# pho4 – Thiamine-repressible acid phosphatase pho4, Schizosaccharomyces pombe [Q01682]

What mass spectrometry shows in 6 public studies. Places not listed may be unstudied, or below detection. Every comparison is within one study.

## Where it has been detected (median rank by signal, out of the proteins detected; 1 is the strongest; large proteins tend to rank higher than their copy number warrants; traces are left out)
- cultured cells | rank 690 of 1800 (4 studies, 240 to 1300)

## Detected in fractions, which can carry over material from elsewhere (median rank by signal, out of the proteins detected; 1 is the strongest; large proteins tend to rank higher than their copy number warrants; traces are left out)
- cultured cells, culture medium | rank 56 of 2800 (1 study)

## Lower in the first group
- fission yeast p41-nmt1:slp1 cells grown in EMM; thiamine (3 h, slp1 repression) vs no thiamine (3 h): 2x (n=4)
- fission yeast p41-nmt1:slp1 cells grown in EMM; thiamine (4 h, slp1 repression) vs 0 h: 2.6x (n=4)
- fission yeast p41-nmt1:slp1 cells grown in EMM; thiamine (5 h, slp1 repression) vs 0 h: 3.3x (n=4)
- fission yeast p41-nmt1:slp1 cells grown in EMM; thiamine (6 h, slp1 repression) vs 0 h: 4x (n=4)
- Schizosaccharomyces pombe whole-cell lysates; phosphate-free medium for 24 h vs before starvation: 2.3x